== Saccharomyces cerevisiae ATH1, Periplasmic acid trehalase ATH1 ==

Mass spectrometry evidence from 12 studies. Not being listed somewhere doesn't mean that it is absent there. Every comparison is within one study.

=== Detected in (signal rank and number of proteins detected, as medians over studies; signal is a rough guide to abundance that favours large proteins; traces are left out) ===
• meiotic cells: no. 1300 of 2600 (1 study)
• colonies: no. 1500 of 2500 (1 study)

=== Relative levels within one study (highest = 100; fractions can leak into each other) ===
• fractions of cultured cells: ER membranes, Rtn1 immunoisolation 100, carbonate-washed membranes 35, crude membranes 16, whole 9

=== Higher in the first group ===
• stationary phase vs logarithmic phase, both in YPD medium — Saccharomyces cerevisiae cells — quantified only in YPD stationary (n=2)
• tunicamycin (4 h) vs untreated — wild-type Saccharomyces cerevisiae cells grown in SCD medium — quantified only in WT tunicamycin 4 h (n=4)
• tunicamycin (4 h) vs untreated, in rpn4 deletion cells — wild-type Saccharomyces cerevisiae cells grown in SCD medium — quantified only in rpn4 tunicamycin 4 h (n=4)
• 2 h glycerol at 37°C vs glucose, wild type — Saccharomyces cerevisiae BY4741 cells — 6.8x (n=4)
• ethanol vs glucose as carbon source, wild type — Saccharomyces cerevisiae cells — quantified only in WT ethanol (n=4)
• glucose starvation in SC medium for 20 h vs exponential growth in glucose medium — haploid Saccharomyces cerevisiae cells grown in SCD medium — 2.5x (n=4)
• prior heat shock vs no heat shock, 1 h glucose starvation — haploid Saccharomyces cerevisiae cells grown in SCD medium — 2.1x (n=4)
• prior heat shock vs no heat shock, 20 h glucose starvation — haploid Saccharomyces cerevisiae cells grown in SCD medium — 2.4x (n=4)
• prior heat shock vs no heat shock, 1 h glucose starvation with antimycin A — haploid Saccharomyces cerevisiae cells grown in SCD medium — 1.7x (n=4)
• 37 °C vs 23 °C in wild type — mitochondria isolated from Saccharomyces cerevisiae YPH499 cells — 2.1x (n=4)

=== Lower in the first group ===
• whi2 deletion vs wild type — Saccharomyces cerevisiae P1 strain colonies grown 4 days on GMA medium — 1.6x (n=3)
• psr1 psr2 double deletion vs wild type — Saccharomyces cerevisiae P1 strain colonies grown 4 days on GMA medium — 1.9x (n=3)
• 2 h recovery vs YPE growth, wild type — Saccharomyces cerevisiae cells — 2.3x (n=3)
• rrp6 deletion vs wild type, both naive — Saccharomyces cerevisiae BY4741 rrp6 deletion cells vs Saccharomyces cerevisiae BY4741 wild-type cells — 2x (n=4)
• pho81 deletion vs wild type, both under phosphate starvation — Saccharomyces cerevisiae W303-derived yeast cells — 2.6x (n=3)
• atg13 pho81 double deletion vs wild type, both under phosphate starvation — Saccharomyces cerevisiae W303-derived yeast cells — 2.7x (n=3)
• atg13 pho81 double deletion vs wild type, both under nitrogen starvation — Saccharomyces cerevisiae W303-derived yeast cells — quantified only in WT N-starved (n=3)

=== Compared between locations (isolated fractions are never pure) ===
• Elo3-isolated ER membranes vs whole cell lysate — Saccharomyces cerevisiae cells expressing Elo3 bait grown in SCD complete medium — 13x higher (n=3)
• Rtn1-isolated ER membranes vs whole cell lysate — Saccharomyces cerevisiae cells expressing Rtn1 bait grown in SCD complete medium — 11x higher (n=3)